Signal peptide peptidase A, SppA, 67K type (Fjoh_1718) in Flavobacterium johnsoniae

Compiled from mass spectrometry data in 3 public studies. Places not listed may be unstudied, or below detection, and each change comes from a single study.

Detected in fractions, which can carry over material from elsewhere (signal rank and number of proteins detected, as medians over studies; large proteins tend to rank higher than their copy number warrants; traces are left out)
* cultured cells, outer membrane [rank 65 of 1800 (1 study)]
* cultured cells, membranes [rank 250 of 1700 (2 studies, 220 to 290)]
* cultured cells, soluble fraction [rank 490 of 2400 (1 study)]